SAUSA300_0553 – DUF1806 family protein, Staphylococcus aureus

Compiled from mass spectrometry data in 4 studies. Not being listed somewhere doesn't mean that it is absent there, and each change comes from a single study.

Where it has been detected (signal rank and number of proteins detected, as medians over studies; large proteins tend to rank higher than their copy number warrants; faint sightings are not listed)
- cultured cells | no. 660 of 1700 (4 studies, 550 to 1100)

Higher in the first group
- Staphylococcus aureus USA300 LAC wild-type cells grown in TSB | 500 µM 2,2-dipyridyl (6 h) vs untreated | 1.8-fold (n=3)
- Staphylococcus aureus USA300 Lac (JE2) cells | 6 µM L15 (5 h) vs DMSO | 2-fold (n=4)

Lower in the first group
- Staphylococcus aureus JE2 (MRSA) cultures grown on agar | growth on bovine serum vs growth on BHI | 2.5-fold (n=5)
- Staphylococcus aureus JE2 (MRSA) cultures grown on agar | growth in milk vs growth on BHI | 4.4-fold (n=5)
- Staphylococcus aureus JE2 (MRSA) cultures grown on agar | growth in milk vs growth on bovine serum | 1.6-fold (n=5)